# Oryza sativa Os01g0633000 50S ribosomal protein L31

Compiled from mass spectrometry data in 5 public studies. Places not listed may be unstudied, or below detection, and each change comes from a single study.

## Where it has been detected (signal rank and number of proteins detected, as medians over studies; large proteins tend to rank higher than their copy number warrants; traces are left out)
leaf [rank 1300 of 7500 (3 studies, 770 to 6200)]
seedling [rank 2700 of 4200 (1 study)]
shoot (Oryza sativa with Rhizoctonia solani) [rank 2900 of 4300 (1 study)]
shoot [rank 3000 of 4300 (1 study)]